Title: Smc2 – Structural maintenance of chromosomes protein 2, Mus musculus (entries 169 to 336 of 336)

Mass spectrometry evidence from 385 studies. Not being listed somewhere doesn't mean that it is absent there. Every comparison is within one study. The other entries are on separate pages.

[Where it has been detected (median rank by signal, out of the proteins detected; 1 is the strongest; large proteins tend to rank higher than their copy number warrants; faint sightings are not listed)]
• diaphragm  rank 2200 of 6100 (1 study)
• B cells  rank 2200 of 6000 (3 studies, 110 to 3800)
• monocytic MDSCs  rank 1200 of 1900 (1 study)
• kidney abscess (Mus musculus with Staphylococcus aureus)  rank 1300 of 2100 (1 study)
• paw skin  rank 2400 of 6900 (2 studies, 1900 to 3000)
• testis  rank 2400 of 6600 (6 studies, 1000 to 4400)
• 2-cell embryo  rank 1400 of 2200 (1 study)
• ovary  rank 2500 of 6900 (2 studies, 2100 to 2800)
• lens  rank 1700 of 3100 (2 studies, 1500 to 1800)
• bone marrow-derived dendritic cells  rank 1700 of 3200 (1 study)
• pericytes  rank 2200 of 5000 (1 study)
• fetal liver HSPCs  rank 1900 of 3800 (1 study)
• colon  rank 2700 of 7500 (5 studies, 1600 to 2900)
• liver  rank 2700 of 6900 (10 studies, middle half 1500 to 4700)
• right atrium  rank 2500 of 5500 (1 study)
• Hoxb8-derived macrophages  rank 2400 of 5100 (2 studies, 2200 to 2600)
• small intestine  rank 2600 of 6000 (2 studies, 2500 to 2800)
• distal colon  rank 2700 of 6000 (1 study)
• osteoclasts  rank 2000 of 3400 (1 study)
• heart left ventricle  rank 1900 of 2900 (1 study)
• calvarial osteoblasts  rank 2500 of 4800 (1 study)
• naive CD4+ T cells  rank 2300 of 4200 (2 studies)
• 3T3-L1 adipocytes  rank 2000 of 3000 (1 study)
• lung  rank 3000 of 7000 (7 studies, 1000 to 6400)
• proximal colon  rank 2800 of 5900 (1 study)
• gastric epithelial cells  rank 2700 of 4400 (1 study)
• microglia  rank 2900 of 4900 (2 studies, 1700 to 4100)
• alveolar macrophages  rank 2600 of 4000 (1 study)
• C2C12 myotubes  rank 3100 of 5400 (2 studies, 2500 to 3800)
• Paneth cells  rank 3000 of 4600 (1 study)
• brain  rank 4300 of 9200 (2 studies, 1800 to 6700)
• Paneth cells (Mus musculus with Salmonella enterica)  rank 3100 of 4600 (1 study)
• peritoneal exudate cells  rank 3200 of 4700 (1 study)
• brown adipose tissue  rank 3800 of 6600 (2 studies, 3300 to 4400)
• visceral adipose tissue  rank 4500 of 8700 (1 study)
• pancreas  rank 4000 of 7000 (3 studies, 700 to 5300)
• large intestine  rank 4200 of 7300 (1 study)
• splenic red pulp macrophages  rank 4100 of 6400 (1 study)
• stomach  rank 4600 of 7700 (3 studies, 1100 to 4800)
• subcutaneous adipose tissue  rank 4900 of 8700 (1 study)
• gonadal white adipocytes  rank 5300 of 7600 (1 study)
• glomeruli  rank 6100 of 9700 (1 study)
• kidney glomerulus  rank 5800 of 8800 (1 study)
• primary neurons  rank 6300 of 9200 (1 study)

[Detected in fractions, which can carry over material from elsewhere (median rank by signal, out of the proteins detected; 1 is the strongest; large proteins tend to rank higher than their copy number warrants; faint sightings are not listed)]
• embryonic stem cells, mitotic chromosomes  rank 57 of 3100 (1 study)
• embryonic fibroblasts, chromatin gradient fraction 2  rank 48 of 1900 (1 study)
• embryonic fibroblasts, chromatin gradient fraction 3  rank 40 of 990 (1 study)
• brain endothelial cells, extracellular vesicles  rank 110 of 4900 (1 study)
• embryonic fibroblasts, chromatin gradient fraction 4  rank 68 of 1900 (1 study)
• SCLC cells, extracellular vesicles  rank 130 of 2300 (1 study)
• early differentiated embryonic stem cells, chromatin  rank 180 of 4200 (1 study)
• MH-S cells, extracellular vesicles  rank 180 of 4300 (1 study)
• epiblast stem cells, chromatin  rank 190 of 4000 (1 study)
• embryonic stem cells, nuclear extract  rank 180 of 3200 (2 studies, 160 to 200)
• J774 macrophages, light membranes  rank 220 of 3100 (1 study)
• neocortex, 80S ribosomes  rank 280 of 2200 (1 study)
• pancreas, soluble fraction  rank 420 of 4000 (1 study)
• pluripotent stem cells, chromatin  rank 590 of 5600 (1 study)
• embryonic stem cells, cytosol  rank 480 of 3300 (1 study)
• embryonic stem cells, chromatin  rank 510 of 3500 (5 studies, 240 to 910)
• embryonic stem cells, nucleus  rank 630 of 4200 (3 studies, 320 to 800)
• cytotoxic T cells, extracellular vesicles  rank 430 of 1500 (1 study)
• C2C12 cells, cytoplasm  rank 960 of 6900 (1 study)
• leptotene/zygotene spermatocytes, chromatin  rank 480 of 1700 (1 study)
• mesothelial cells, cytosol  rank 790 of 4200 (1 study)
• hepatic stellate cells, cytosol  rank 690 of 3100 (1 study)
• C2C12 cells, nucleus  rank 940 of 5800 (1 study)
• neocortex, polysomes  rank 560 of 2000 (1 study)
• bone marrow, cytoplasm  rank 1100 of 7300 (1 study)
• induced regulatory T cells, cell surface  rank 650 of 2400 (1 study)
• T-cell blasts, T-cell immunological synaptosomes  rank 780 of 3300 (1 study)
• small intestinal epithelial cells, cytosol  rank 1000 of 4900 (1 study)
• frontal cortex, synaptosomes  rank 800 of 3000 (1 study)
• stem cells, chromatin  rank 990 of 4300 (1 study)
• lung, nuclear extract  rank 1500 of 7400 (1 study)
• bone marrow, membranes  rank 1800 of 8900 (1 study)
• bone marrow neutrophils, neutrophil extracellular traps  rank 1300 of 4600 (1 study)

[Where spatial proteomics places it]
• chromatin  liver
• nucleus  liver

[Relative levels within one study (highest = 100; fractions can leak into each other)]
• thymus 100, spleen 6
• BV-2 cells 100, microglia 5, cultured microglia 3
• liver 100, kidney 50, brain 47
• bone marrow 100, spleen 68, small intestine 25, large intestine 13, down to subcutaneous white adipose tissue 9
• paw skin 100, dorsal root ganglion 5
• fractions of 4T1 cells: large extracellular vesicles 100, small extracellular vesicles 89, blebbisomes 59, 2800 g pellet 56, down to motile vesicles 13

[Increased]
• LPS + IL-4 stimulation vs naive [primary B cells from mouse lymph nodes, activated in culture]: 7.6x (n=3)
• activated vs naive [primary B cells from mouse lymph nodes]: 3.8x (n=3)
• LPS and IL-4 (24 h) vs naive [CD19+ B cells sorted from lymph nodes of adult C57BL/6 mice]: 5x (n=3)
• anti-CD40 (40 h) vs naive [B cells purified from lymph nodes of adult C57BL/6 mice]: 7.8x (n=3)
• anti-CD40 + IL-4 (40 h) vs naive [B cells purified from lymph nodes of adult C57BL/6 mice]: 23x (n=3)
• anti-IgM (40 h) vs naive [B cells purified from lymph nodes of adult C57BL/6 mice]: 30x (n=3)
• anti-IgM + anti-CD40 (40 h) vs naive [B cells purified from lymph nodes of adult C57BL/6 mice]: 29x (n=3); this study has 2 more such comparisons
• 4 weeks vs 1 week of age [brain of C57BL/6J mice]: 4.1x (n=9)
• high-fat diet vs normal chow diet [interscapular brown adipose tissue of mice]: 1.8x (n=4)
• CD3/CD28 stimulation for 48 h vs not stimulated, Foxk1 knockout [CD8+ T cells from wild-type mice]: 6.4x (n=4)
• wild-type C. rodentium-attached cells (6 dpi) vs uninfected [EpCAM+ colonic epithelial cells sorted from distal colon of C57BL/6 mice]: 2x (n=3)
• CRM12 C. rodentium-attached cells (6 dpi) vs uninfected [EpCAM+ colonic epithelial cells sorted from distal colon of C57BL/6 mice]: 2x (n=3)
• Kras G12D induction (doxycycline 24 h) vs uninduced [organic phase (non-RNA-bound) protein fraction (OOPS) of mouse iKras pancreatic ductal adenocarcinoma cells]: 1.5x (n=8)
• LPS (6 h) vs untreated, in MARCKS knockout cells [immortalized mouse macrophages with CRISPR MARCKS knockout]: 1.5x (n=3)
• LPS (24 h) vs untreated, in MARCKS knockout cells [immortalized mouse macrophages with CRISPR MARCKS knockout]: 1.6x (n=3)
• wild-type Citrobacter rodentium infection vs uninfected [intestinal epithelial cells isolated from the colon of mice]: 1.8x (n=2)
• 4 weeks vs 1 week of age [kidney of C57BL/6J mice]: 1.8x (n=10)
• anti-THSD7A IgG vs control IgG, in wild-type mice [isolated glomeruli of mice]: 1.8x (n=7)
• CDAHFD vs regular chow [liver of mice]: 1.8x (n=6)
• 2% cholesterol vs none, both Coasy ASO on CDAHFD [liver of mice]: 1.6x (n=6)
• CCl4 vs olive oil control [liver of male C57BL/6 mice]: 3.4x (n=3)
• hepatocyte-specific Atg7 knockout vs control [cytoplasmic fraction of livers from 3-month-old C57BL/6 mice]: 11x
• high-fat diet vs normal chow diet [liver of mice]: 2.5x (n=8)
• 24 h activation with anti-CD3/CD28 vs resting, young mice [naive CD4+ T cells purified from spleens of mice]: quantified only in young activated (n=3)
• valinomycin vs vehicle [mouse NIH-3T3 fibroblasts]: 1.9x (n=3)
• cerulein-induced acute pancreatitis vs sham [pancreas of mice]: 1.6x (n=6)
• Maea conditional knockout (Vav1-Cre) vs wild type [sorted blood reticulocytes of mice]: 1.5x (n=2)
• spared nerve injury vs sham surgery, 14 days after [sciatic nerve of 4-week-old female mice]: quantified only in female 4w SNI d14 (n=5)
• activated (CD11a-positive) vs control (CD11a-negative) CD4+ T cells, in wild-type mice [flow-sorted splenic CD4+ T cells from Plasmodium chabaudi-infected mice at day 6 of infection]: 2.6x (n=3)
• activated (CD11a-positive) vs control (CD11a-negative) CD4+ T cells, in P2rx7 knockout mice [flow-sorted splenic CD4+ T cells from Plasmodium chabaudi-infected mice at day 6 of infection]: quantified only in P2rx7-/- activated (n=3)

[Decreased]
• trametinib plus nintedanib (7 days) vs untreated [secreted proteins in concentrated culture supernatant of mouse 9091 pancreatic cancer cells]: quantified only in 9091 control (n=3)
• Eif4a1 knockout vs wild type [splenic B cells from Cd23-cre mice activated for 24 h on CD40L-expressing feeder cells with IL-4]: 1.8x (n=3)
• rapamycin vs no rapamycin, both with anti-IgM + anti-CD40 + IL-4 [primary B cells from mouse lymph nodes, activated in culture]: 2.9x (n=3)
• MYCi361 vs untreated, both activated [primary B cells from mouse lymph nodes]: 2.9x (n=3)
• CD3/CD28 activation for 48 h vs non-stimulated, empty vector [primary CD4+ T cells from mice transduced with an empty vector]: 1.7x (n=4)
• C. rodentium-attached vs non-attached cells, wild-type infection at 6 dpi [EpCAM+ colonic epithelial cells sorted from distal colon of C57BL/6 mice]: 1.5x (n=3)
• oxaliplatin (50 uM, 48 h) vs vehicle [cultured dorsal root ganglion explants of adult wild-type mice]: 1.5x (n=4)
• RAPIDASH eluate vs sucrose cushion pellet [ribosome-associated proteins enriched by RAPIDASH from mouse E14 embryonic stem cells vs ribosome-containing sucrose cushion pellet from mouse E14 embryonic stem cells]: 1.3x (n=3)
• differentiated enterocyte-like state (Wnt inhibition with IWP-2) vs crypt-like state (Wnt stimulation with CHIR99021) [mini-gut organoids grown from mouse Lgr5+ intestinal stem cells in Matrigel]: 2.3x (n=3)
• differentiated (Wnt inhibition, IWP-2) vs crypt-like (Wnt stimulation, CHIR99021) [mini-gut organoids grown in Matrigel from mouse Lgr5+ intestinal stem cells]: 2.3x (n=3)
• postnatal day 1 vs embryonic day 15.5, wild type [whole lenses of postnatal day 1 C57BL/6J mice vs whole lenses of embryonic day 15.5 C57BL/6J mice]: 1.4x (n=3)
• NPLC0393 vs no NPLC0393, both with CCl4 [liver of male C57BL/6 mice]: 2.5x (n=3)
• p62 T352A knock-in vs p62 wild type, both with hepatocyte Atg7 knockout [cytoplasmic fraction of livers from 3-month-old C57BL/6 mice]: 11x
• 450 mOsm/l medium vs 350 mOsm/l control, both at 37 °C [quiescent primary lung fibroblasts from mice, grown to confluence in culture]: 1.4x (n=2)
• 32 °C vs 37 °C, both in 350 mOsm/l medium [quiescent primary lung fibroblasts from mice, grown to confluence in culture]: 1.6x (n=2)
• cisplatin-treated repopulating lesions vs vehicle-treated central lesions [microdissected small cell lung cancer tumor areas from formalin-fixed lungs of RPF genetically engineered mice]: 2x (n=4)
• cisplatin-treated alveolar lesions vs vehicle-treated central lesions [microdissected small cell lung cancer tumor areas from formalin-fixed lungs of RPF genetically engineered mice]: 2.4x (n=3)
• LPS (100 ng/ml, 24 h) vs untrained [macrophages differentiated in culture from mouse Hoxb8 progenitors with M-CSF]: 1.6x (n=4)
• poly(I:C) (10 µg/ml, 24 h) vs untrained [macrophages differentiated in culture from mouse Hoxb8 progenitors with M-CSF]: 1.6x (n=4)
• IgE and IL-4 vs untreated [cultured primary mouse mast cells]: 1.6x (n=4)
• IgE, IL-4 and IL-33 vs untreated [cultured primary mouse mast cells]: 1.8x (n=4)
• Ndufs4 knockout vs non-targeting control [allograft tumors of mouse melanoma cells grown in C57BL/6 mice]: 1.6x (n=4)
• E15.5 vs E14 [neocortex lysate of CD-1 mice]: 2.2x (n=3)
• P0 vs E17 [neocortex lysate of CD-1 mice]: 3x (n=3)
• E17 vs E15.5 [polysome fraction from neocortex of CD-1 mice]: 3.5x (n=3)
• Ap2m1 knockout (tamoxifen) vs wild type (ethanol) [cultured neural progenitor cells from embryonic mouse telencephalon (Ap2m1 lox/lox CAG-Cre-ER) at day in vitro 3]: 4.8x (n=3)
• valinomycin with oleic acid vs valinomycin alone [mouse NIH-3T3 fibroblasts]: 39x (n=3)
• ERK inhibitor (24 h) vs DMSO [primary myoblasts isolated from mouse gastrocnemius muscle and expanded in culture]: 3.7x (n=3)
• 4 weeks vs 1 week of age [spleen of C57BL/6J mice]: 2.1x (n=10)
• 8 weeks vs 4 weeks of age [spleen of C57BL/6J mice]: 1.9x (n=10)
• fluvastatin pre-treatment vs none, both LPS + IL-4 in cholesterol-free medium [splenic B cells from adult C57BL/6J mice]: 2.2x (n=4)

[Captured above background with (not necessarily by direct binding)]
• flow-sorted mitotic chromosomes vs mitotic lysate pellet [mitotic lysate pellet of metaphase-arrested mouse E14Tg2a embryonic stem cells]: 5.1x (n=3)
• anti-NCAPH2 antibody pull-down vs rabbit IgG control [anti-NCAPH2 antibody (Bethyl A302-276A) pull-downs from mouse E14 embryonic stem cells]: 220x (n=4)
• Ncaph2-FLAG pull-down vs untagged control [anti-FLAG pull-downs from mouse E14 embryonic stem cells]: 32x (n=4)
• Morc3-3xFLAG pull-down vs untagged control pull-down [anti-FLAG pull-downs from crosslinked chromatin of mouse embryonic stem cells]: 4.1x (n=3)
• HA-FLAG-CCNF pull-down vs HA-FLAG-TBC1D7 pull-down [anti-HA pull-downs from mouse N2a cells stably expressing HA-FLAG-tagged proteins]: 2.2x (n=3)

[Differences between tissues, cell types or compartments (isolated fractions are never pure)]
• MoVes vs small EVs [extracellular vesicles from mouse 4T1 breast cancer cells]: 5.8x lower (n=3)
• MoVes vs large EVs [extracellular vesicles from mouse 4T1 breast cancer cells]: 8.2x lower (n=3)
• brain capillary fraction vs whole brain lysate [Mus musculus]: 2.9x higher (n=4)
• villi vs crypts, both pair-fed [Mus musculus]: 2x lower (n=7)
• abscess vs cortex, 4 days post infection [Mus musculus]: quantified only in Abscess 4 dpi (n=3)
• liver vs brain [Mus musculus]: 2.1x higher (n=2)
• lung vs liver, ZT7 [Mus musculus nuclear extract]: 3.7x higher (n=3)
• lung vs liver, ZT10 [Mus musculus nuclear extract]: 3.5x higher (n=3)
• nucleus vs cytosol [mouse neural stem cells]: 1.5x lower (n=4)
• pDC vs cDC1 [Mus musculus]: 2.6x lower (n=4)
• pDC vs cDC2 [Mus musculus]: 2.9x lower (n=4)
• epithelial cell-enriched fraction vs whole jejunum tissue [Mus musculus]: 1.6x higher (n=9)
• TIS vs parental cell lysate [Mus musculus T-cell blasts]: 5.7x lower (n=3)
• exosomes vs parental cell lysate [Mus musculus T-cell blasts]: 3.6x lower (n=3)
• exosomes vs parental cell lysate [Mus musculus T-cell blasts]: 2.5x lower (n=3)
• thymus vs spleen [Mus musculus]: 14x higher (n=3)

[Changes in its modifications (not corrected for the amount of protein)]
• S916 phosphorylation (Q8CG48): ruxolitinib and EPO vs EPO alone, wild-type JAK2 [mouse Ba/F3 pro-B cells expressing JAK2]: 1.8x lower (n=4)